# Fecal short-chain fatty acids in germ-free versus conventionally raised mice given water

Germ-free mice, raised without any microorganisms, were compared with conventionally raised mice, both drinking plain water. Short-chain fatty acids in feces were measured by gas chromatography–mass spectrometry. In colonised animals these acids are produced mainly by bacterial fermentation in the colon.

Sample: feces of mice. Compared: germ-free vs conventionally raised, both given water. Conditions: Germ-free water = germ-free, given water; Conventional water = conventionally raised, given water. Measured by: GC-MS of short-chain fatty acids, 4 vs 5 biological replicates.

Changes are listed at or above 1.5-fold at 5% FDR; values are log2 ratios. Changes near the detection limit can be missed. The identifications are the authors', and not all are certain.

Of 7 compounds compared, 1 was higher and 5 lower in “Germ-free water” than in “Conventional water”.

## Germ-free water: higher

| metabolite | log2 ratio | same direction in |
| --- | --- | --- |
| Heptanoic acid | +1.6 | 4/4 |

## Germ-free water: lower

| molecule | log2 ratio | same direction in |
| --- | --- | --- |
| Butyric acid | -6.8 | 4/4 |
| Valeric acid | -4.9 | 4/4 |
| Propionic acid | -4.1 | 4/4 |
| Isovaleric acid | -3.5 | 4/4 |
| Acetic acid | -3.5 | 4/4 |

Butyric acid, made chiefly by anaerobic Firmicutes, shows the largest fall, and propionic, valeric, isovaleric and acetic acids also drop strongly, consistent with their bacterial origin. Heptanoic acid, present only in trace amounts, rises.